Protein composition of the cytoplasmic fraction of cross-linked human HEK293-F cells (rows 1–239 of 5746)

Human HEK293-F suspension cells were cross-linked with DSP and lysed in a mild detergent buffer. Nuclei were removed by low-speed centrifugation. The supernatant, cleared at higher speed, is the cytoplasmic fraction that served as input for chaperonin pull-downs.

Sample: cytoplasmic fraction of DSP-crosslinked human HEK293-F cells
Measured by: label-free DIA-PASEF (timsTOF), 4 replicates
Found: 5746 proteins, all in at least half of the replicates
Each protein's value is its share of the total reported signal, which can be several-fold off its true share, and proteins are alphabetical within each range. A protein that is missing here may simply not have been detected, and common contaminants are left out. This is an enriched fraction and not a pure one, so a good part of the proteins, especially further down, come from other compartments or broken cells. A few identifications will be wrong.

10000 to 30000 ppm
EEF1A2 – Eukaryotic translation elongation factor 1 alpha 2
ENO1 – Alpha-enolase; usual location: cytoplasm and cell membrane
GAPDH – Glyceraldehyde-3-phosphate dehydrogenase; usual location: cytoplasm and cytosol
HSP90AA1 – Heat shock protein HSP 90-alpha; usual location: nucleus and cytoplasm
HSPA1B – Heat shock protein family A (Hsp70) member 1B
HSPA8 – Heat shock cognate 71 kDa protein; usual location: cytoplasm and melanosome
TUBA4A – Tubulin alpha-4A chain; usual location: cytoplasm and cytoskeleton
TUBB – Tubulin beta chain; usual location: cytoplasm and cytoskeleton

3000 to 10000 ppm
ACTBL2 – Beta-actin-like protein 2; usual location: cytoplasm and cytoskeleton
ACTG1 – Actin gamma 1
CFL1 – Cofilin-1; usual location: nucleus and cytoplasm
CKB – Creatine kinase B-type; usual location: cytoplasm and cytosol
EEF1A1 – Elongation factor 1-alpha 1; usual location: cytoplasm and nucleus
EEF2 – Elongation factor 2; usual location: cytoplasm and nucleus
EIF4A1 – Eukaryotic initiation factor 4A-I; usual location: cytoplasm and perinuclear region
GSTP1 – Glutathione S-transferase P; usual location: cytoplasm and mitochondrion
HSP90AB1 – Heat shock protein HSP 90-beta; usual location: cytoplasm and melanosome
HSP90B1 – Endoplasmin; usual location: endoplasmic reticulum and sarcoplasmic reticulum lumen
HSPD1 – 60 kDa heat shock protein, mitochondrial; usual location: mitochondrion
LDHA – L-lactate dehydrogenase A chain; usual location: cytoplasm
LDHB – L-lactate dehydrogenase B chain; usual location: cytoplasm and mitochondrion
NME2 – Nucleoside diphosphate kinase B; usual location: cytoplasm and cell projection
PFN1 – Profilin-1; usual location: cytoplasm and cytoskeleton
PKM – Pyruvate kinase PKM; usual location: cytoplasm and nucleus
PPIA – Peptidyl-prolyl cis-trans isomerase A; usual location: cytoplasm and secreted
PRDX1 – Peroxiredoxin-1; usual location: cytoplasm and melanosome
PTMA – Prothymosin alpha; usual location: nucleus
RPSA – Small ribosomal subunit protein uS2; usual location: cell membrane and cytoplasm
TPI1 – Triosephosphate isomerase; usual location: cytoplasm
TUBA1C – Tubulin alpha-1C chain; usual location: cytoplasm and cytoskeleton
TUBB4A – Tubulin beta-4A chain; usual location: cytoplasm and cytoskeleton
TUBB6 – Tubulin beta-6 chain; usual location: cytoplasm and cytoskeleton

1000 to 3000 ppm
ACLY – ATP-citrate synthase; usual location: cytoplasm and cytosol
AHCY – Adenosylhomocysteinase; usual location: cytoplasm and melanosome
ALDOA – Fructose-bisphosphate aldolase A; usual location: cytoplasm and myofibril
ANXA5 – Annexin A5
ARF5 – ADP-ribosylation factor 5; usual location: Golgi and cytoplasm
ARHGDIA – Rho GDP-dissociation inhibitor 1; usual location: cytoplasm
BTF3 – Transcription factor BTF3; usual location: cytoplasm and nucleus
CCT2 – T-complex protein 1 subunit beta; usual location: cytoplasm
CCT3 – T-complex protein 1 subunit gamma; usual location: cytoplasm
CCT4 – T-complex protein 1 subunit delta; usual location: cytoplasm and melanosome
CCT5 – T-complex protein 1 subunit epsilon; usual location: cytoplasm and cytoskeleton
CCT6A – T-complex protein 1 subunit zeta; usual location: cytoplasm
CCT7 – T-complex protein 1 subunit eta; usual location: cytoplasm
CCT8 – T-complex protein 1 subunit theta; usual location: cytoplasm and cytoskeleton
CLIC1 – Chloride intracellular channel protein 1; usual location: nucleus and cytoplasm
DDX39B – Spliceosome RNA helicase DDX39B; usual location: nucleus and cytoplasm
EEF1D – Elongation factor 1-delta; usual location: nucleus
EEF1G – Elongation factor 1-gamma
EIF5A – Eukaryotic translation initiation factor 5A-1; usual location: cytoplasm and nucleus
FASN – Fatty acid synthase; usual location: cytoplasm and melanosome
FKBP1A – Peptidyl-prolyl cis-trans isomerase FKBP1A; usual location: cytoplasm and cytosol
FKBP4 – Peptidyl-prolyl cis-trans isomerase FKBP4; usual location: cytoplasm and cytosol
GDI2 – Rab GDP dissociation inhibitor beta; usual location: cytoplasm and membrane
GPI – Glucose-6-phosphate isomerase; usual location: cytoplasm and secreted
GSTO1 – Glutathione S-transferase omega-1; usual location: cytoplasm and cytosol
H4C1 – Histone H4; usual location: nucleus and chromosome
HMGCS1 – Hydroxymethylglutaryl-CoA synthase, cytoplasmic; usual location: cytoplasm
HNRNPD – Heterogeneous nuclear ribonucleoprotein D0; usual location: nucleus and cytoplasm
HNRNPK – Heterogeneous nuclear ribonucleoprotein K
HSPA4 – Heat shock 70 kDa protein 4; usual location: cytoplasm
HSPA5 – Endoplasmic reticulum chaperone BiP; usual location: endoplasmic reticulum and melanosome
HSPA9 – Stress-70 protein, mitochondrial; usual location: mitochondrion and nucleus
HSPE1 – 10 kDa heat shock protein, mitochondrial; usual location: mitochondrion
KPNB1 – Importin subunit beta-1; usual location: cytoplasm and nucleus
MDH1 – Malate dehydrogenase, cytoplasmic; usual location: cytoplasm and cytosol
MDH2 – Malate dehydrogenase, mitochondrial; usual location: mitochondrion
MIF – Macrophage migration inhibitory factor; usual location: secreted and cytoplasm
MSN – Moesin; usual location: cell membrane and cytoplasm
MTHFD1 – C-1-tetrahydrofolate synthase, cytoplasmic; usual location: cytoplasm
NACA – Nascent polypeptide-associated complex subunit alpha, muscle-specific form; usual location: cytoplasm and nucleus
NAP1L1 – Nucleosome assembly protein 1-like 1; usual location: nucleus and melanosome
NCL – Nucleolin; usual location: nucleus and nucleolus
NPM1 – Nucleophosmin; usual location: nucleus and nucleolus
P4HB – Protein disulfide-isomerase; usual location: endoplasmic reticulum and melanosome
PAICS – Bifunctional phosphoribosylaminoimidazole carboxylase/phosphoribosylaminoimidazole succinocarboxamide synthetase
PARP1 – Poly [ADP-ribose] polymerase 1; usual location: chromosome and nucleus
PCBP2 – Poly(rC)-binding protein 2; usual location: nucleus and cytoplasm
PCNA – Proliferating cell nuclear antigen; usual location: nucleus
PDIA6 – Protein disulfide-isomerase A6; usual location: endoplasmic reticulum and cell membrane
PEBP1 – Phosphatidylethanolamine-binding protein 1; usual location: cytoplasm
PGAM1 – Phosphoglycerate mutase 1
PGD – 6-phosphogluconate dehydrogenase, decarboxylating; usual location: cytoplasm
PGK1 – Phosphoglycerate kinase 1; usual location: cytoplasm and cytosol
PHGDH – D-3-phosphoglycerate dehydrogenase
PLS3 – Plastin-3; usual location: cytoplasm
PPA1 – Inorganic pyrophosphatase; usual location: cytoplasm
PRDX2 – Peroxiredoxin-2; usual location: cytoplasm
PRDX3 – Thioredoxin-dependent peroxide reductase, mitochondrial; usual location: mitochondrion and cytoplasm
PRDX6 – Peroxiredoxin-6; usual location: cytoplasm and lysosome
PRMT1 – Protein arginine N-methyltransferase 1; usual location: nucleus and nucleoplasm
RAB10 – Ras-related protein Rab-10; usual location: cytoplasmic vesicle membrane and Golgi
RACK1 – Small ribosomal subunit protein RACK1; usual location: cell membrane and cytoplasm
RAN – GTP-binding nuclear protein Ran; usual location: nucleus and cytoplasm
RANBP1 – Ran-specific GTPase-activating protein
RPL11 – Large ribosomal subunit protein uL5; usual location: nucleus and nucleolus
RPL12 – Large ribosomal subunit protein uL11; usual location: cytoplasm
RPL13 – Large ribosomal subunit protein eL13; usual location: cytoplasm
RPL13A – Large ribosomal subunit protein uL13; usual location: cytoplasm
RPL14 – Large ribosomal subunit protein eL14; usual location: cytoplasm
RPL15 – Large ribosomal subunit protein eL15; usual location: cytoplasm
RPL18 – Large ribosomal subunit protein eL18; usual location: cytoplasm and cytosol
RPL19 – Large ribosomal subunit protein eL19; usual location: cytoplasm
RPL22 – Large ribosomal subunit protein eL22; usual location: cytoplasm
RPL23 – Large ribosomal subunit protein uL14; usual location: cytoplasm
RPL23A – Large ribosomal subunit protein uL23; usual location: cytoplasm and nucleus
RPL24 – Large ribosomal subunit protein eL24; usual location: cytoplasm
RPL27A – Large ribosomal subunit protein uL15; usual location: cytoplasm
RPL3 – Large ribosomal subunit protein uL3; usual location: nucleus and nucleolus
RPL30 – Large ribosomal subunit protein eL30; usual location: cytoplasm
RPL31 – Large ribosomal subunit protein eL31; usual location: cytoplasm
RPL37A – Large ribosomal subunit protein eL43; usual location: cytoplasm
RPL38 – Large ribosomal subunit protein eL38; usual location: cytoplasm
RPL4 – Large ribosomal subunit protein uL4; usual location: cytoplasm
RPL5 – Large ribosomal subunit protein uL18; usual location: cytoplasm and nucleus
RPL6 – Large ribosomal subunit protein eL6; usual location: cytoplasm and cytosol
RPL7 – Large ribosomal subunit protein uL30; usual location: cytoplasm
RPL7A – Large ribosomal subunit protein eL8; usual location: cytoplasm
RPL9 – Large ribosomal subunit protein uL6; usual location: cytoplasm
RPLP0 – Large ribosomal subunit protein uL10; usual location: nucleus and cytoplasm
RPLP2 – Large ribosomal subunit protein P2
RPS10 – Small ribosomal subunit protein eS10; usual location: cytoplasm and nucleus
RPS11 – Small ribosomal subunit protein uS17; usual location: cytoplasm and nucleus
RPS12 – Small ribosomal subunit protein eS12; usual location: cytoplasm and nucleus
RPS14 – Small ribosomal subunit protein uS11; usual location: cytoplasm and nucleus
RPS15A – Small ribosomal subunit protein uS8; usual location: cytoplasm and nucleus
RPS16 – Small ribosomal subunit protein uS9; usual location: cytoplasm and nucleus
RPS18 – Small ribosomal subunit protein uS13; usual location: cytoplasm
RPS19 – Small ribosomal subunit protein eS19; usual location: cytoplasm and nucleus
RPS2 – Small ribosomal subunit protein uS5; usual location: cytoplasm and nucleus
RPS20 – Small ribosomal subunit protein uS10; usual location: cytoplasm
RPS21 – Small ribosomal subunit protein eS21; usual location: cytoplasm and cytosol
RPS23 – Small ribosomal subunit protein uS12; usual location: cytoplasm and cytosol
RPS25 – Small ribosomal subunit protein eS25; usual location: cytoplasm
RPS27 – Small ribosomal subunit protein eS27; usual location: cytoplasm and nucleus
RPS28 – Small ribosomal subunit protein eS28; usual location: cytoplasm and cytosol
RPS29 – Small ribosomal subunit protein uS14; usual location: cytoplasm and cytosol
RPS3 – Small ribosomal subunit protein uS3; usual location: cytoplasm and nucleus
RPS3A – Small ribosomal subunit protein eS1; usual location: cytoplasm and nucleus
RPS4X – Small ribosomal subunit protein eS4, X isoform; usual location: cytoplasm and nucleus
RPS5 – Small ribosomal subunit protein uS7; usual location: cytoplasm and nucleus
RPS6 – Small ribosomal subunit protein eS6; usual location: cytoplasm and nucleus
RPS7 – Small ribosomal subunit protein eS7; usual location: cytoplasm and cytoskeleton
RPS8 – Small ribosomal subunit protein eS8; usual location: cytoplasm and membrane
RPS9 – Small ribosomal subunit protein uS4; usual location: cytoplasm and nucleus
SET – Protein SET; usual location: cytoplasm and cytosol
SOD1 – Superoxide dismutase [Cu-Zn]; usual location: cytoplasm and nucleus
SRM – Spermidine synthase
SSB – Lupus La protein; usual location: nucleus
SSBP1 – Single-stranded DNA-binding protein, mitochondrial; usual location: mitochondrion
ST13 – Hsc70-interacting protein; usual location: cytoplasm
STIP1 – Stress-induced-phosphoprotein 1; usual location: cytoplasm and nucleus
SUMO2 – Small ubiquitin-related modifier 2; usual location: nucleus and pml body
TAGLN2 – Transgelin-2
TCP1 – T-complex protein 1 subunit alpha; usual location: cytoplasm and cytosol
TKT – Transketolase
TRAP1 – Heat shock protein 75 kDa, mitochondrial; usual location: mitochondrion
TRIM28 – Transcription intermediary factor 1-beta; usual location: nucleus
TUBB2A – Tubulin beta-2A chain; usual location: cytoplasm and cytoskeleton
TUBB2B – Tubulin beta-2B chain; usual location: cytoplasm and cytoskeleton
TUBB3 – Tubulin beta-3 chain; usual location: cytoplasm and cytoskeleton
TXN – Thioredoxin; usual location: nucleus and cytoplasm
UBA1 – Ubiquitin-like modifier-activating enzyme 1; usual location: cytoplasm and mitochondrion
UBFD1 – Ubiquitin domain-containing protein UBFD1
VIM – Vimentin; usual location: cytoplasm and cytoskeleton
XRCC5 – X-ray repair cross-complementing protein 5; usual location: nucleus and nucleolus
XRCC6 – X-ray repair cross-complementing protein 6; usual location: nucleus and chromosome
YWHAE – 14-3-3 protein epsilon; usual location: nucleus and cytoplasm
YWHAQ – 14-3-3 protein theta; usual location: cytoplasm
YWHAZ – 14-3-3 protein zeta/delta; usual location: cytoplasm and melanosome

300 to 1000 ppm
ACAT2 – Acetyl-CoA acetyltransferase, cytosolic; usual location: cytoplasm and cytosol
ACOT7 – Cytosolic acyl coenzyme A thioester hydrolase; usual location: cytoplasm and cytosol
ANP32A – Acidic leucine-rich nuclear phosphoprotein 32 family member A; usual location: nucleus and cytoplasm
APRT – Adenine phosphoribosyltransferase; usual location: cytoplasm
ARF1 – ADP-ribosylation factor 1; usual location: Golgi and synapse
CALR – Calreticulin; usual location: endoplasmic reticulum and cytoplasm
CANX – Calnexin; usual location: endoplasmic reticulum and mitochondrion
CAPZA1 – F-actin-capping protein subunit alpha-1; usual location: cytoplasm and cytoskeleton
CLNS1A – Methylosome subunit pICln; usual location: cytoplasm and cytosol
CLTC – Clathrin heavy chain 1; usual location: cytoplasmic vesicle membrane and membrane
CTPS1 – CTP synthase 1; usual location: cytoplasm and cytosol
DDT – D-dopachrome decarboxylase; usual location: cytoplasm
ETF1 – Eukaryotic peptide chain release factor subunit 1; usual location: cytoplasm
ETFB – Electron transfer flavoprotein subunit beta; usual location: mitochondrion
FAU – FAU ubiquitin like and ribosomal protein S30 fusion
GLO1 – Lactoylglutathione lyase
GOT2 – Aspartate aminotransferase, mitochondrial; usual location: mitochondrion and cell membrane
H1-2 – Histone H1.2; usual location: nucleus and chromosome
H2BC5 – Histone H2B type 1-D; usual location: nucleus and chromosome
H3BNC9 – Cytoplasmic polyadenylation element-binding protein 1
HNRNPA1 – Heterogeneous nuclear ribonucleoprotein A1
HNRNPH1 – Heterogeneous nuclear ribonucleoprotein H; usual location: nucleus and nucleoplasm
HPRT1 – Hypoxanthine-guanine phosphoribosyltransferase; usual location: cytoplasm
IGF2BP1 – Insulin-like growth factor 2 mRNA-binding protein 1; usual location: nucleus and cytoplasm
IMPDH2 – Inosine-5'-monophosphate dehydrogenase
NUDC – Nuclear migration protein nudC; usual location: cytoplasm and cytoskeleton
OAT – Ornithine aminotransferase, mitochondrial; usual location: mitochondrion
OLA1 – Obg-like ATPase 1; usual location: cytoplasm and nucleus
PABPC1 – Polyadenylate-binding protein 1; usual location: cytoplasm and stress granule
PABPC4 – Polyadenylate-binding protein
PAFAH1B3 – Platelet-activating factor acetylhydrolase IB subunit alpha1; usual location: cytoplasm
PCBP1 – Poly(rC)-binding protein 1; usual location: nucleus and cytoplasm
PDIA3 – Protein disulfide-isomerase A3; usual location: endoplasmic reticulum and melanosome
PDIA4 – Protein disulfide-isomerase A4; usual location: endoplasmic reticulum and melanosome
PNP – Purine nucleoside phosphorylase; usual location: cytoplasm
PPIB – Peptidyl-prolyl cis-trans isomerase B; usual location: virion and endoplasmic reticulum
PPP2R1A – Serine/threonine-protein phosphatase 2A 65 kDa regulatory subunit A alpha isoform; usual location: cytoplasm and nucleus
PSMA6 – Proteasome subunit alpha type-6; usual location: cytoplasm and nucleus
PSMA7 – Proteasome subunit alpha type-7; usual location: cytoplasm and nucleus
PSMB6 – Proteasome subunit beta type-6; usual location: cytoplasm and nucleus
PTBP1 – Polypyrimidine tract-binding protein 1; usual location: nucleus
PTGES3 – Prostaglandin E synthase 3; usual location: cytoplasm
RBBP7 – Histone-binding protein RBBP7; usual location: nucleus
RHOA – Transforming protein RhoA; usual location: cell membrane and cytoplasm
RPL10A – Large ribosomal subunit protein uL1; usual location: cytoplasm
RPL17 – Large ribosomal subunit protein uL22; usual location: cytoplasm
RPL18A – Large ribosomal subunit protein eL20; usual location: cytoplasm
RPL21 – Large ribosomal subunit protein eL21; usual location: cytoplasm and cytosol
RPL29 – Large ribosomal subunit protein eL29; usual location: cytoplasm
RPL34 – Large ribosomal subunit protein eL34; usual location: cytoplasm and cytosol
RPL35 – Large ribosomal subunit protein uL29; usual location: cytoplasm
RPL36 – Large ribosomal subunit protein eL36; usual location: cytoplasm and cytosol
RPL8 – Large ribosomal subunit protein uL2; usual location: cytoplasm
RPS13 – Small ribosomal subunit protein uS15; usual location: cytoplasm and nucleus
RPS24 – Small ribosomal subunit protein eS24; usual location: cytoplasm and nucleus
RPS26 – Small ribosomal subunit protein eS26; usual location: cytoplasm and cytosol
RUVBL1 – RuvB-like 1; usual location: nucleus and nucleoplasm
RUVBL2 – RuvB-like 2; usual location: nucleus and nucleoplasm
SERBP1 – SERPINE1 mRNA-binding protein 1; usual location: cytoplasm and nucleus
STMN1 – Stathmin; usual location: cytoplasm and cytoskeleton
TARS1 – Threonine--tRNA ligase 1, cytoplasmic; usual location: cytoplasm
TPM4 – Tropomyosin alpha-4 chain; usual location: cytoplasm and cytoskeleton
TUBB4B – Tubulin beta-4B chain; usual location: cytoplasm and cytoskeleton
TUFM – Elongation factor Tu, mitochondrial; usual location: mitochondrion
UBE2M – NEDD8-conjugating enzyme Ubc12
UCHL1 – Ubiquitin carboxyl-terminal hydrolase isozyme L1; usual location: cytoplasm and endoplasmic reticulum
VCP – Transitional endoplasmic reticulum ATPase; usual location: cytoplasm and cytosol
YWHAG – 14-3-3 protein gamma; usual location: cytoplasm and cytosol

The most abundant proteins are typical of cytosol. They include the chaperones HSPA8, HSP90AA1 and HSP90AB1, tubulins and actin, translation elongation factors, and glycolytic enzymes such as ENO1, GAPDH, PKM and LDHA.